## F25B5.5 CDK5RAP1-like protein in Caenorhabditis elegans

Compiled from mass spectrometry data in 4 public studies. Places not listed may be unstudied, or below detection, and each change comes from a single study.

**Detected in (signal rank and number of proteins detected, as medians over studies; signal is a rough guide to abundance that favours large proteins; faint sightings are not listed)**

- L4 larva — no. 3600 of 6000 (1 study)
- whole animal — no. 3800 of 6000 (1 study)
- young adult — no. 3700 of 5400 (1 study)

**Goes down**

- day 6 vs day 0, wild type — insoluble protein aggregates from Caenorhabditis elegans — quantified only in wt D0 (n=3)